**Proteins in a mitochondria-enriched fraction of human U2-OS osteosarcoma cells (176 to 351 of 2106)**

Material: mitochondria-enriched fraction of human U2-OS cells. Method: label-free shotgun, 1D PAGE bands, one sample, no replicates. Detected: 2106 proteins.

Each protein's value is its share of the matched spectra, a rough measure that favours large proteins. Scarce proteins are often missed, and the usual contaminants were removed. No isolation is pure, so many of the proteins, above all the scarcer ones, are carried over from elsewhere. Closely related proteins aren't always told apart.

• ERO1-like protein alpha (ERO1A) — 1000 ppm, known location: endoplasmic reticulum and Golgi
• Mitochondrial-processing peptidase subunit alpha (PMPCA) — 1000 ppm, known location: mitochondrion
• Adenylate kinase 2, mitochondrial (AK2) — 1000 ppm, known location: mitochondrion
• Reticulon-4 (RTN4) — 1000 ppm, known location: endoplasmic reticulum and cell membrane
• Methylmalonyl-CoA mutase, mitochondrial (MMUT) — 1000 ppm, known location: mitochondrion and cytoplasm
• FAST kinase domain-containing protein 2, mitochondrial (FASTKD2) — 1000 ppm, known location: mitochondrion
• Succinate--CoA ligase [GDP-forming] subunit beta, mitochondrial (SUCLG2) — 1000 ppm, known location: mitochondrion
• Histone H1.2 (H1-2) — 1000 ppm, known location: nucleus and chromosome
• Reticulocalbin-1 (RCN1) — 1000 ppm, known location: endoplasmic reticulum
• Large ribosomal subunit protein uL3 (RPL3) — 1000 ppm, known location: nucleus and nucleolus
• ATP synthase peripheral stalk subunit d, mitochondrial (ATP5PD) — 1000 ppm, known location: mitochondrion
• Microtubule-associated protein 1S (MAP1S) — 1000 ppm, known location: nucleus and cytoplasm
• Alkyldihydroxyacetonephosphate synthase, peroxisomal (AGPS) — 1000 ppm, known location: peroxisome
• Histone H2A type 1 (H2AC11/H2AC7/H2AC20/…) — 1000 ppm, known location: nucleus and chromosome
• Mitochondrial dicarboxylate carrier (SLC25A10) — 1000 ppm, known location: mitochondrion
• Histone H2B type 1-K (H2BC12/H2BC11/H2BC17/…) — 1000 ppm, known location: nucleus and chromosome
• Alpha-enolase (ENO1) — 1000 ppm, known location: cytoplasm and cell membrane
• Methylcrotonoyl-CoA carboxylase beta chain, mitochondrial (MCCC2) — 1000 ppm, known location: mitochondrion
• Pyruvate dehydrogenase phosphatase regulatory subunit, mitochondrial (PDPR) — 980 ppm, known location: mitochondrion
• AP-2 complex subunit beta (AP2B1) — 980 ppm, known location: cell membrane and membrane
• Unconventional myosin-XIX (MYO19) — 980 ppm, known location: mitochondrion and cytoplasm
• Keratin, type I cytoskeletal 18 (KRT18) — 980 ppm, known location: nucleus and cytoplasm
• 2-hydroxyacyl-CoA lyase 2 (ILVBL) — 980 ppm, known location: endoplasmic reticulum
• MICOS complex subunit MIC19 (CHCHD3) — 980 ppm, known location: mitochondrion and cytoplasm
• Carbamoyl-phosphate synthase [ammonia], mitochondrial (CPS1) — 980 ppm, known location: mitochondrion and nucleus
• Calumenin (CALU) — 960 ppm, known location: endoplasmic reticulum and Golgi
• Electron transfer flavoprotein subunit alpha, mitochondrial (ETFA) — 960 ppm, known location: mitochondrion
• Palmitoyl-protein thioesterase ABHD10, mitochondrial (ABHD10) — 960 ppm, known location: mitochondrion
• Bifunctional glutamate/proline--tRNA ligase (EPRS1) — 960 ppm, known location: cytoplasm and cytosol
• Mitochondrial import receptor subunit TOM22 homolog (TOMM22) — 960 ppm, known location: mitochondrion
• Carbonic anhydrase 1 (CA1) — 960 ppm, known location: cytoplasm
• Caveolae-associated protein 1 (CAVIN1) — 960 ppm, known location: membrane and caveola
• Delta(3,5)-Delta(2,4)-dienoyl-CoA isomerase, mitochondrial (ECH1) — 960 ppm, known location: mitochondrion and peroxisome
• Catalase (CAT) — 940 ppm, known location: peroxisome
• Laminin subunit beta-1 (LAMB1) — 940 ppm, known location: secreted and extracellular space
• DNA repair nuclease/redox regulator APEX1 (APEX1) — 940 ppm, known location: nucleus and nucleolus
• Large ribosomal subunit protein eL8 (RPL7A) — 920 ppm, known location: cytoplasm
• Mitochondrial 2-oxoglutarate/malate carrier protein (SLC25A11) — 920 ppm, known location: mitochondrion
• Chromosome-associated kinesin KIF4A (KIF4A) — 920 ppm, known location: nucleus and cytoplasm
• Polyubiquitin-B (UBB/UBC/RPS27A/…) — 920 ppm, known location: cytoplasm and nucleus
• Enoyl-CoA delta isomerase 2 (ECI2) — 920 ppm, known location: mitochondrion and peroxisome
• DNA polymerase subunit gamma-1 (POLG) — 920 ppm, known location: mitochondrion
• Fibrillin-2 (FBN2) — 890 ppm, known location: secreted and extracellular space
• Integrin beta-1 (ITGB1) — 890 ppm, known location: cell membrane and cell projection
• FACT complex subunit SPT16 (SUPT16H) — 890 ppm, known location: nucleus and chromosome
• Sorting and assembly machinery component 50 homolog (SAMM50) — 890 ppm, known location: mitochondrion and cytoplasm
• Complex I assembly factor ACAD9, mitochondrial (ACAD9) — 890 ppm, known location: mitochondrion
• Transitional endoplasmic reticulum ATPase (VCP) — 890 ppm, known location: cytoplasm and cytosol
• ATP-dependent zinc metalloprotease YME1L1 (YME1L1) — 890 ppm, known location: mitochondrion
• High mobility group protein B2 (HMGB2) — 890 ppm, known location: nucleus and chromosome
• Fatty acid CoA ligase Acsl3 (ACSL3) — 890 ppm, known location: mitochondrion and peroxisome
• Elongation factor G, mitochondrial (GFM1) — 870 ppm, known location: mitochondrion
• Plexin-B2 (PLXNB2) — 870 ppm, known location: cell membrane
• Heterogeneous nuclear ribonucleoprotein U (HNRNPU) — 870 ppm, known location: nucleus and chromosome
• Prostaglandin E synthase 2 (PTGES2) — 870 ppm, known location: Golgi and cytoplasm
• ATP synthase peripheral stalk subunit b, mitochondrial (ATP5PB) — 870 ppm, known location: mitochondrion
• ER membrane protein complex subunit 1 (EMC1) — 870 ppm, known location: endoplasmic reticulum
• Mitofusin-2 (MFN2) — 870 ppm, known location: mitochondrion
• Lysosomal alpha-glucosidase (GAA) — 870 ppm, known location: lysosome
• ATP synthase F(1) complex subunit gamma, mitochondrial (ATP5F1C) — 870 ppm, known location: mitochondrion
• Histone H4 (H4C1) — 870 ppm, known location: nucleus and chromosome
• Kinesin-1 heavy chain (KIF5B) — 870 ppm, known location: cytoplasm and cytoskeleton
• Hydroxysteroid dehydrogenase-like protein 2 (HSDL2) — 870 ppm, known location: peroxisome and mitochondrion
• Leucine-rich repeat-containing protein 59 (LRRC59) — 870 ppm, known location: microsome membrane and endoplasmic reticulum
• Elongation factor 1-alpha 2 (EEF1A2) — 850 ppm, known location: endoplasmic reticulum
• Methylcrotonoyl-CoA carboxylase subunit alpha, mitochondrial (MCCC1) — 850 ppm, known location: mitochondrion
• Large ribosomal subunit protein uL10 (RPLP0) — 850 ppm, known location: nucleus and cytoplasm
• Septin-2 (SEPTIN2) — 850 ppm, known location: cytoplasm and cytoskeleton
• DNA-directed RNA polymerase, mitochondrial (POLRMT) — 850 ppm, known location: mitochondrion
• Tyrosine--tRNA ligase, mitochondrial (YARS2) — 850 ppm, known location: mitochondrion
• ATP-dependent RNA helicase A (DHX9) — 850 ppm, known location: nucleus and nucleoplasm
• Integrin alpha-V (ITGAV) — 850 ppm, known location: cell membrane and cell junction
• Peroxiredoxin-5, mitochondrial (PRDX5) — 830 ppm, known location: mitochondrion and cytoplasm
• Cytosol aminopeptidase (LAP3) — 830 ppm, known location: cytoplasm
• NADH dehydrogenase [ubiquinone] iron-sulfur protein 2, mitochondrial (NDUFS2) — 830 ppm, known location: mitochondrion
• Thioredoxin-related transmembrane protein 1 (TMX1) — 830 ppm, known location: endoplasmic reticulum and mitochondrion
• Bifunctional methylenetetrahydrofolate dehydrogenase/cyclohydrolase, mitochondrial (MTHFD2) — 830 ppm, known location: mitochondrion
• NADH dehydrogenase [ubiquinone] flavoprotein 1, mitochondrial (NDUFV1) — 830 ppm, known location: mitochondrion
• Isocitrate dehydrogenase [NAD] subunit alpha, mitochondrial (IDH3A) — 830 ppm, known location: mitochondrion
• Poly(rC)-binding protein 1 (PCBP1) — 810 ppm, known location: nucleus and cytoplasm
• Sideroflexin-3 (SFXN3) — 810 ppm, known location: mitochondrion
• Electrogenic aspartate/glutamate antiporter SLC25A12, mitochondrial (SLC25A12) — 810 ppm, known location: mitochondrion
• Acyl-coenzyme A thioesterase 9, mitochondrial (ACOT9) — 810 ppm, known location: mitochondrion
• Isoleucine--tRNA ligase, cytoplasmic (IARS1) — 810 ppm, known location: cytoplasm and cytosol
• Prolow-density lipoprotein receptor-related protein 1 (LRP1) — 790 ppm, known location: cell membrane and membrane
• Mitochondrial disaggregase (CLPB) — 790 ppm, known location: mitochondrion
• Dolichyl-diphosphooligosaccharide--protein glycosyltransferase 48 kDa subunit (DDOST) — 790 ppm, known location: endoplasmic reticulum
• Peptidyl-prolyl cis-trans isomerase FKBP10 (FKBP10) — 790 ppm, known location: endoplasmic reticulum
• Ras-related protein Rab-14 (RAB14) — 790 ppm, known location: recycling endosome and early endosome membrane
• ATP-dependent RNA helicase DDX3X (DDX3X) — 790 ppm, known location: cell membrane and nucleus
• Prolyl 4-hydroxylase subunit alpha-1 (P4HA1) — 790 ppm, known location: endoplasmic reticulum
• Collagen alpha-2(IV) chain (COL4A2) — 790 ppm, known location: secreted and extracellular space
• Galectin-3-binding protein (LGALS3BP) — 790 ppm, known location: secreted and extracellular space
• Condensin complex subunit 3 (NCAPG) — 790 ppm, known location: nucleus and cytoplasm
• NADPH--cytochrome P450 reductase (POR) — 790 ppm, known location: endoplasmic reticulum
• Neutral amino acid transporter B(0) (SLC1A5) — 790 ppm, known location: cell membrane and melanosome
• Glucosidase 2 subunit beta (PRKCSH) — 770 ppm, known location: endoplasmic reticulum
• Oxygen-dependent coproporphyrinogen-III oxidase, mitochondrial (CPOX) — 770 ppm, known location: mitochondrion
• Cathepsin B (CTSB) — 770 ppm, known location: lysosome and melanosome
• Lysine--tRNA ligase (KARS1) — 770 ppm, known location: cytoplasm and cytosol
• DNA topoisomerase 2-alpha (TOP2A) — 770 ppm, known location: cytoplasm and nucleus
• Isocitrate dehydrogenase [NADP], mitochondrial (IDH2) — 770 ppm, known location: mitochondrion
• ATP-dependent RNA helicase SUPV3L1, mitochondrial (SUPV3L1) — 770 ppm, known location: nucleus and mitochondrion
• FAST kinase domain-containing protein 4 (TBRG4) — 770 ppm, known location: mitochondrion
• Signal recognition particle receptor subunit alpha (SRPRA) — 750 ppm, known location: endoplasmic reticulum
• Myosin regulatory light chain 12B (MYL12B/MYL12A) — 750 ppm
• Annexin A1 (ANXA1) — 750 ppm, known location: nucleus and cytoplasm
• Basement membrane-specific heparan sulfate proteoglycan core protein (HSPG2) — 750 ppm, known location: secreted and extracellular space
• Medium-chain specific acyl-CoA dehydrogenase, mitochondrial (ACADM) — 750 ppm, known location: mitochondrion
• Elongation factor 1-beta (EEF1B2) — 750 ppm
• Presequence protease, mitochondrial (PITRM1) — 750 ppm, known location: mitochondrion
• Alpha-aminoadipic semialdehyde synthase, mitochondrial (AASS) — 750 ppm, known location: mitochondrion
• Protein LYRIC (MTDH) — 750 ppm, known location: endoplasmic reticulum and nucleus
• OCIA domain-containing protein 1 (OCIAD1) — 750 ppm, known location: endosome
• Lamin-B1 (LMNB1) — 750 ppm, known location: nucleus
• Vesicle-fusing ATPase (NSF) — 750 ppm, known location: cytoplasm
• Thioredoxin domain-containing protein 5 (TXNDC5) — 750 ppm, known location: endoplasmic reticulum
• Probable ATP-dependent RNA helicase DDX5 (DDX5) — 730 ppm, known location: nucleus and nucleolus
• Cathepsin D (CTSD) — 730 ppm, known location: lysosome and melanosome
• Large ribosomal subunit protein uL15m (MRPL15) — 730 ppm, known location: mitochondrion
• T-complex protein 1 subunit beta (CCT2) — 730 ppm, known location: cytoplasm
• Regulator of microtubule dynamics protein 3 (RMDN3) — 730 ppm, known location: mitochondrion and cytoplasm
• Mitochondrial import inner membrane translocase subunit TIM50 (TIMM50) — 730 ppm, known location: mitochondrion and nucleus
• Guanine nucleotide-binding protein G(I)/G(S)/G(T) subunit beta-2 (GNB2) — 730 ppm, known location: cytoplasm and perinuclear region
• Golgi apparatus protein 1 (GLG1) — 730 ppm, known location: Golgi and cytoplasm
• Small ribosomal subunit protein mS39 (PTCD3) — 730 ppm, known location: mitochondrion
• Unconventional myosin-Ib (MYO1B) — 730 ppm
• Protein AHNAK2 (AHNAK2) — 730 ppm, known location: nucleus
• Peroxiredoxin-1 (PRDX1) — 710 ppm, known location: cytoplasm and melanosome
• Elongation factor Ts, mitochondrial (TSFM) — 710 ppm, known location: mitochondrion
• Peptidyl-prolyl cis-trans isomerase F, mitochondrial (PPIF) — 710 ppm, known location: mitochondrion
• Polyadenylate-binding protein 1 (PABPC1) — 710 ppm, known location: cytoplasm and stress granule
• Ras-related protein Rab-7a (RAB7A) — 710 ppm, known location: cytoplasmic vesicle and phagosome membrane
• Ephrin type-A receptor 2 (EPHA2) — 710 ppm, known location: cell membrane and cell projection
• Polypyrimidine tract-binding protein 1 (PTBP1) — 710 ppm, known location: nucleus
• Mannosyl-oligosaccharide glucosidase (MOGS) — 710 ppm, known location: endoplasmic reticulum
• Isocitrate dehydrogenase [NAD] subunit beta, mitochondrial (IDH3B) — 710 ppm, known location: mitochondrion
• Protein NipSnap homolog 1 (NIPSNAP1) — 710 ppm, known location: mitochondrion
• Mitochondrial import inner membrane translocase subunit TIM44 (TIMM44) — 710 ppm, known location: mitochondrion
• Clusterin (CLU) — 690 ppm, known location: secreted and cytoplasm
• Large ribosomal subunit protein mL37 (MRPL37) — 690 ppm, known location: mitochondrion
• Small ribosomal subunit protein mS31 (MRPS31) — 690 ppm, known location: mitochondrion
• MICOS complex subunit MIC27 (APOOL) — 690 ppm, known location: mitochondrion
• Alpha-actinin-4 (ACTN4) — 690 ppm, known location: nucleus and cytoplasm
• D-3-phosphoglycerate dehydrogenase (PHGDH) — 690 ppm
• Ankycorbin (RAI14) — 690 ppm, known location: cytoplasm and cytoskeleton
• Mitofusin-1 (MFN1) — 690 ppm, known location: mitochondrion and cytoplasm
• ATP-dependent RNA helicase DDX1 (DDX1) — 690 ppm, known location: nucleus and cytoplasm
• Threonine--tRNA ligase, mitochondrial (TARS2) — 690 ppm, known location: mitochondrion
• Thrombospondin-1 (THBS1) — 690 ppm, known location: secreted and cell surface
• Peptidyl-tRNA hydrolase 2, mitochondrial (PTRH2) — 690 ppm, known location: mitochondrion
• Protocadherin Fat 1 (FAT1) — 690 ppm, known location: cell membrane and nucleus
• Importin-4 (IPO4) — 690 ppm, known location: cytoplasm and nucleus
• Mitochondrial antiviral-signaling protein (MAVS) — 690 ppm, known location: mitochondrion and peroxisome
• T-complex protein 1 subunit theta (CCT8) — 690 ppm, known location: cytoplasm and cytoskeleton
• Ezrin (EZR) — 690 ppm, known location: apical cell membrane and cell projection
• Membrane-associated progesterone receptor component 2 (PGRMC2) — 690 ppm, known location: membrane and nucleus
• Basal cell adhesion molecule (BCAM) — 690 ppm, known location: cell membrane
• Nitric oxide-associated protein 1 (NOA1) — 670 ppm, known location: mitochondrion
• Exportin-1 (XPO1) — 670 ppm, known location: cytoplasm and nucleus
• Mitochondrial adenyl nucleotide antiporter SLC25A24 (SLC25A24) — 670 ppm, known location: mitochondrion
• Peroxidasin homolog (PXDN) — 670 ppm, known location: secreted and extracellular space
• Large ribosomal subunit protein bL12m (MRPL12) — 670 ppm, known location: mitochondrion
• Aspartyl/asparaginyl beta-hydroxylase (ASPH) — 670 ppm, known location: endoplasmic reticulum and sarcoplasmic reticulum membrane
• Prolyl 3-hydroxylase 1 (P3H1) — 670 ppm, known location: endoplasmic reticulum and secreted
• Cytochrome c oxidase subunit 2 (MT-CO2) — 670 ppm, known location: mitochondrion
• Flap endonuclease 1 (FEN1) — 650 ppm, known location: nucleus and nucleolus
• Guanine nucleotide-binding protein G(i) subunit alpha-2 (GNAI2) — 650 ppm, known location: cytoplasm and cytoskeleton
• Neurolysin, mitochondrial (NLN) — 650 ppm, known location: mitochondrion and cytoplasm
• Small ribosomal subunit protein uS9m (MRPS9) — 650 ppm, known location: mitochondrion
• AP-2 complex subunit alpha-1 (AP2A1) — 650 ppm, known location: cell membrane and membrane
• Sister chromatid cohesion protein PDS5 homolog A (PDS5A) — 650 ppm, known location: nucleus
• SERPINE1 mRNA-binding protein 1 (SERBP1) — 650 ppm, known location: cytoplasm and nucleus
• NADH dehydrogenase [ubiquinone] iron-sulfur protein 3, mitochondrial (NDUFS3) — 650 ppm, known location: mitochondrion
• Valine--tRNA ligase, mitochondrial (VARS2) — 650 ppm, known location: mitochondrion
• ATP-binding cassette sub-family D member 3 (ABCD3) — 650 ppm, known location: peroxisome